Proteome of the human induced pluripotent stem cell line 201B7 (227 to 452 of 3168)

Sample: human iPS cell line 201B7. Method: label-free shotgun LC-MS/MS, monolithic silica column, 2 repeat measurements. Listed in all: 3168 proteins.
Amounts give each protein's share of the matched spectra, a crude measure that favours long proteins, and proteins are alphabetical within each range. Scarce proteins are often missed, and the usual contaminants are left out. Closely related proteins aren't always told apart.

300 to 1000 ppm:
• ACAT2 Acetyl-CoA acetyltransferase, cytosolic
• ACO2 Aconitate hydratase, mitochondrial
• ACTR3 Actin-related protein 3
• ADAR Double-stranded RNA-specific adenosine deaminase
• AIFM1 Apoptosis-inducing factor 1, mitochondrial
• AK2 Adenylate kinase 2, mitochondrial
• ALDH18A1 Delta-1-pyrroline-5-carboxylate synthase
• ALDH7A1 Alpha-aminoadipic semialdehyde dehydrogenase
• ANXA6 Annexin A6
• AP1B1 AP-1 complex subunit beta-1
• ARF4 ADP-ribosylation factor 4
• ATP2A2 Sarcoplasmic/endoplasmic reticulum calcium ATPase 2
• BTF3 Transcription factor BTF3
• BZW1 eIF5-mimic protein 2
• C1QBP Complement component 1 Q subcomponent-binding protein, mitochondrial
• CALM1 Calmodulin-1
• CALU Calumenin
• CAP1 Adenylyl cyclase-associated protein 1
• CCAR2 Cell cycle and apoptosis regulator protein 2
• CDC42 Cell division control protein 42 homolog
• CKAP4 Cytoskeleton-associated protein 4
• CKAP5 Cytoskeleton-associated protein 5
• CLIC1 Chloride intracellular channel protein 1
• CNDP2 Cytosolic non-specific dipeptidase
• CNN3 Calponin-3
• COPB1 Coatomer subunit beta
• COPG1 Coatomer subunit gamma-1
• COPG2 Coatomer subunit gamma-2
• CS Citrate synthase, mitochondrial
• CTNNB1 Catenin beta-1
• CTNND1 Catenin delta-1
• CTSC Dipeptidyl peptidase 1
• CYP2S1 Cytochrome P450 2S1
• DDOST Dolichyl-diphosphooligosaccharide--protein glycosyltransferase 48 kDa subunit
• DDX18 ATP-dependent RNA helicase DDX18
• DNM1L Dynamin-1-like protein
• ECPAS Proteasome adapter and scaffold protein ECM29
• EEF1D Elongation factor 1-delta
• EIF2S3 Eukaryotic translation initiation factor 2 subunit 3
• EIF3C Eukaryotic translation initiation factor 3 subunit C
• EIF3E Eukaryotic translation initiation factor 3 subunit E
• EIF3L Eukaryotic translation initiation factor 3 subunit L
• EIF3M Eukaryotic translation initiation factor 3 subunit M
• EIF4A3 Eukaryotic initiation factor 4A-III
• EIF5A Eukaryotic translation initiation factor 5A-1
• ERP29 Endoplasmic reticulum resident protein 29
• ESYT1 Extended synaptotagmin-1
• ETF1 Eukaryotic peptide chain release factor subunit 1
• FSCN1 Fascin
• FUBP1 Far upstream element-binding protein 1
• FUS RNA-binding protein FUS
• G3BP1 Ras GTPase-activating protein-binding protein 1
• GARS1 Glycine--tRNA ligase
• GLG1 Golgi apparatus protein 1
• GMPS GMP synthase [glutamine-hydrolyzing]
• GNAI2 Guanine nucleotide-binding protein G(i) subunit alpha-2
• GNB1 Guanine nucleotide-binding protein G(I)/G(S)/G(T) subunit beta-1
• GOT2 Aspartate aminotransferase, mitochondrial
• GPI Glucose-6-phosphate isomerase
• H1-3 Histone H1.3
• H1-5 Histone H1.5
• H2AC18 Histone H2A type 2-A
• HADHA Trifunctional enzyme subunit alpha, mitochondrial
• HDLBP Vigilin
• HK2 Hexokinase-2
• HMGA1 High mobility group protein HMG-I/HMG-Y
• HMGB1 High mobility group protein B1
• HMGB3 High mobility group protein B3
• HMGCS1 Hydroxymethylglutaryl-CoA synthase, cytoplasmic
• HNRNPUL2 Heterogeneous nuclear ribonucleoprotein U-like protein 2
• HSD17B10 3-hydroxyacyl-CoA dehydrogenase type-2
• HSPH1 Heat shock protein 105 kDa
• IDH1 Isocitrate dehydrogenase [NADP] cytoplasmic
• IGF2BP1 Insulin-like growth factor 2 mRNA-binding protein 1
• IMMT MICOS complex subunit MIC60
• IMPDH2 Inosine-5'-monophosphate dehydrogenase 2
• IPO4 Importin-4
• IPO7 Importin-7
• IPO9 Importin-9
• KHDRBS1 KH domain-containing, RNA-binding, signal transduction-associated protein 1
• KRT19 Keratin, type I cytoskeletal 19
• KTN1 Kinectin
• LIN28A Protein lin-28 homolog A
• LMNB2 Lamin-B2
• LONP1 Lon protease homolog, mitochondrial
• LRRC47 Leucine-rich repeat-containing protein 47
• LRRC59 Leucine-rich repeat-containing protein 59
• LTA4H Leukotriene A-4 hydrolase
• MACF1 Microtubule-actin cross-linking factor 1, isoforms 1/2/3/4/5
• MAP1B Microtubule-associated protein 1B
• MAPRE1 Microtubule-associated protein RP/EB family member 1
• MARS1 Methionine--tRNA ligase, cytoplasmic
• MDH1 Malate dehydrogenase, cytoplasmic
• MKI67 Proliferation marker protein Ki-67
• MSN Moesin
• MTA3 Metastasis-associated protein MTA3
• MTREX Exosome RNA helicase MTR4
• MYL12A Myosin regulatory light chain 12A
• NAA15 N-alpha-acetyltransferase 15, NatA auxiliary subunit
• NAMPT Nicotinamide phosphoribosyltransferase
• NAP1L1 Nucleosome assembly protein 1-like 1
• NAT10 RNA cytidine acetyltransferase
• NCAPD2 Condensin complex subunit 1
• NCBP1 Nuclear cap-binding protein subunit 1
• NES Nestin
• NLN Neurolysin, mitochondrial
• NOMO2 BOS complex subunit NOMO2
• NONO Non-POU domain-containing octamer-binding protein
• NOP56 Nucleolar protein 56
• NOP58 Nucleolar protein 58
• NPEPPS Puromycin-sensitive aminopeptidase
• NUDC Nuclear migration protein nudC
• NUDT21 Cleavage and polyadenylation specificity factor subunit 5
• NUP155 Nuclear pore complex protein Nup155
• NUP93 Nuclear pore complex protein Nup93
• OGA Protein O-GlcNAcase
• PA2G4 Proliferation-associated protein 2G4
• PARK7 Parkinson disease protein 7
• PCBP2 Poly(rC)-binding protein 2
• PCNA Proliferating cell nuclear antigen
• PDHB Pyruvate dehydrogenase E1 component subunit beta, mitochondrial
• PEBP1 Phosphatidylethanolamine-binding protein 1
• PFAS Phosphoribosylformylglycinamidine synthase
• PGAM1 Phosphoglycerate mutase 1
• PGRMC1 Membrane-associated progesterone receptor component 1
• PLEC Plectin
• PODXL Podocalyxin
• PRDX2 Peroxiredoxin-2
• PRDX4 Peroxiredoxin-4
• PRDX5 Peroxiredoxin-5, mitochondrial
• PRPF19 Pre-mRNA-processing factor 19
• PRPS1 Ribose-phosphate pyrophosphokinase 1
• PSAP Prosaposin
• PSMA1 Proteasome subunit alpha type-1
• PSMA7 Proteasome subunit alpha type-7
• PSMB1 Proteasome subunit beta type-1
• PSMC1 26S proteasome regulatory subunit 4
• PSMC2 26S proteasome regulatory subunit 7
• PSMC3 26S proteasome regulatory subunit 6A
• PSMC4 26S proteasome regulatory subunit 6B
• PSMC5 26S proteasome regulatory subunit 8
• PSMC6 26S proteasome regulatory subunit 10B
• PSMD11 26S proteasome non-ATPase regulatory subunit 11
• PSMD12 26S proteasome non-ATPase regulatory subunit 12
• PSMD13 26S proteasome non-ATPase regulatory subunit 13
• PSMD3 26S proteasome non-ATPase regulatory subunit 3
• PSME3 Proteasome activator complex subunit 3
• PTBP2 Polypyrimidine tract-binding protein 2
• PTMA Prothymosin alpha
• PUF60 Poly(U)-binding-splicing factor PUF60
• QARS1 Glutamine--tRNA ligase
• RAN GTP-binding nuclear protein Ran
• RANGAP1 Ran GTPase-activating protein 1
• RARS1 Arginine--tRNA ligase, cytoplasmic
• RBBP4 Histone-binding protein RBBP4
• RBM14 RNA-binding protein 14
• RBMX RNA-binding motif protein, X chromosome
• RHOA Transforming protein RhoA
• RIF1 Telomere-associated protein RIF1
• RPA1 Replication protein A 70 kDa DNA-binding subunit
• RPL10A Large ribosomal subunit protein uL1
• RPL12 Large ribosomal subunit protein uL11
• RPL17 Large ribosomal subunit protein uL22
• RPL3 Large ribosomal subunit protein uL3
• RPL5 Large ribosomal subunit protein uL18
• RPL7 Large ribosomal subunit protein uL30
• RPL7A Large ribosomal subunit protein eL8
• RPL9 Large ribosomal subunit protein uL6
• RPLP1 Large ribosomal subunit protein P1
• RPS11 Small ribosomal subunit protein uS17
• RPS15A Small ribosomal subunit protein uS8
• RPS7 Small ribosomal subunit protein eS7
• RPS8 Small ribosomal subunit protein eS8
• RPS9 Small ribosomal subunit protein uS4
• RRBP1 Ribosome-binding protein 1
• RRM1 Ribonucleoside-diphosphate reductase large subunit
• RRP12 RRP12-like protein
• RSL1D1 Ribosomal L1 domain-containing protein 1
• RTN4 Reticulon-4
• RTRAF RNA transcription, translation and transport factor protein
• RUVBL1 RuvB-like 1
• RUVBL2 RuvB-like 2
• SAE1 SUMO-activating enzyme subunit 1
• SEPHS1 Selenide, water dikinase 1
• SERBP1 SERPINE1 mRNA-binding protein 1
• SERPINB9 Serpin B9
• SF3A1 Splicing factor 3A subunit 1
• SF3B2 Splicing factor 3B subunit 2
• SLC25A13 Electrogenic aspartate/glutamate antiporter SLC25A13, mitochondrial
• SLC3A2 Amino acid transporter heavy chain SLC3A2
• SMARCA4 SWI/SNF-related matrix-associated actin-dependent regulator of chromatin subfamily A member 4
• SMARCA5 SWI/SNF-related matrix-associated actin-dependent regulator of chromatin subfamily A member 5
• SMARCC1 SWI/SNF complex subunit SMARCC1
• SMC1A Structural maintenance of chromosomes protein 1A
• SMC3 Structural maintenance of chromosomes protein 3
• SMS Spermine synthase
• SNRPD2 Small nuclear ribonucleoprotein Sm D2
• SRRM2 Serine/arginine repetitive matrix protein 2
• SSRP1 FACT complex subunit SSRP1
• STOML2 Stomatin-like protein 2, mitochondrial
• STRAP Serine-threonine kinase receptor-associated protein
• SYNCRIP Heterogeneous nuclear ribonucleoprotein Q
• TAGLN2 Transgelin-2
• TJP1 Tight junction protein 1
• TOP2B DNA topoisomerase 2-beta
• TPM1 Tropomyosin alpha-1 chain
• TRAP1 Heat shock protein 75 kDa, mitochondrial
• TRIM71 E3 ubiquitin-protein ligase TRIM71
• TUBB2B Tubulin beta-2B chain
• U2AF2 Splicing factor U2AF 65 kDa subunit
• UBA2 SUMO-activating enzyme subunit 2
• UCHL1 Ubiquitin carboxyl-terminal hydrolase isozyme L1
• UGDH UDP-glucose 6-dehydrogenase
• UGGT1 UDP-glucose:glycoprotein glucosyltransferase 1
• UQCRC1 Cytochrome b-c1 complex subunit 1, mitochondrial
• USO1 General vesicular transport factor p115
• USP39 Ubiquitin carboxyl-terminal hydrolase 39
• USP5 Ubiquitin carboxyl-terminal hydrolase 5
• USP7 Ubiquitin carboxyl-terminal hydrolase 7
• VARS1 Valine--tRNA ligase
• VDAC2 Non-selective voltage-gated ion channel VDAC2
• VPS35 Vacuolar protein sorting-associated protein 35
• WARS1 Tryptophan--tRNA ligase, cytoplasmic
• WDR1 WD repeat-containing protein 1
• XPO5 Exportin-5
• XPO7 Exportin-7